Trypanosoma cruzi Tc00.1047053511751.22 (Ubiquitin-like domain-containing protein)

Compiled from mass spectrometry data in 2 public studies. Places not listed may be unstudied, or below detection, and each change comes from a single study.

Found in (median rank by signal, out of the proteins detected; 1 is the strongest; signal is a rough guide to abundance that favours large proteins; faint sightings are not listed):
- cultured cells (Trypanosoma cruzi with Rattus norvegicus): no. 1100 of 3100 (1 study)
- cultured cells: no. 1000 of 2600 (2 studies, 720 to 1300)
- cultured cells: no. 1000 of 1900 (1 study)

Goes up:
- Trypanosoma cruzi Sylvio X10 metacyclic trypomastigotes purified from culture vs Trypanosoma cruzi Sylvio X10 epimastigotes from axenic culture; metacyclic trypomastigotes vs epimastigotes: 3.4× (n=4)
- Trypanosoma cruzi Sylvio X10 cell culture-derived trypomastigotes from infected H9-C2 cardiomyocyte cultures vs Trypanosoma cruzi Sylvio X10 epimastigotes from axenic culture; cell-derived trypomastigotes vs epimastigotes: 2.3× (n=4)